== SAUSA300_0555 3-hexulose-6-phosphate synthase in Staphylococcus aureus ==

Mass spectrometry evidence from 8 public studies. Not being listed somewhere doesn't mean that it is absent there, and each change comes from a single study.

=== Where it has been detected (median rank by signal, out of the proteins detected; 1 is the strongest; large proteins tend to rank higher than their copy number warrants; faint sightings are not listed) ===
cultured cells	rank 220 of 1400 (7 studies, 64 to 610)

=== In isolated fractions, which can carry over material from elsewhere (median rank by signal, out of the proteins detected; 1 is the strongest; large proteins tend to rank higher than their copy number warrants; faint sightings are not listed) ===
cultured cells, culture medium	rank 160 of 950 (2 studies, 99 to 220)

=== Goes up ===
cells of Staphylococcus aureus USA300 LAC grown in TSB; 16 h vs 3 h of growth: 1.6× (n=4)
secreted proteins from Staphylococcus aureus USA300 LAC cultures grown in TSB; 16 h vs 3 h of growth: 2.5× (n=4)

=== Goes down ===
Staphylococcus aureus JE2 (MRSA) cultures grown on agar; growth in milk vs growth on BHI: 2.9× (n=5)
Staphylococcus aureus JE2 (MRSA) cultures grown on agar; growth in milk vs growth on bovine serum: 1.8× (n=5)